## Os06g0711900 protein (Os06g0711900) in Oryza sativa

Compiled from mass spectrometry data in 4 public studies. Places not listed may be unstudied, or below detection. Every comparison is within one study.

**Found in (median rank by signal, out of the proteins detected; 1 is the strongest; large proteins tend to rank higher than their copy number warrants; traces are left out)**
* shoot (Oryza sativa with Rhizoctonia solani)	no. 1300 of 4300 (1 study)
* shoot	no. 1300 of 4300 (1 study)
* seedling	no. 2200 of 4200 (1 study)
* leaf	no. 4900 of 7500 (1 study)

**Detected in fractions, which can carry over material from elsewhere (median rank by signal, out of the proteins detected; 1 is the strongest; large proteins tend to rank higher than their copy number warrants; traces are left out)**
* shoot, extracellular vesicles	no. 98 of 3900 (1 study)
* shoot, extracellular vesicles (Oryza sativa with Rhizoctonia solani)	no. 180 of 3300 (1 study)
* leaf sheath, plasma membrane	no. 420 of 1900 (1 study)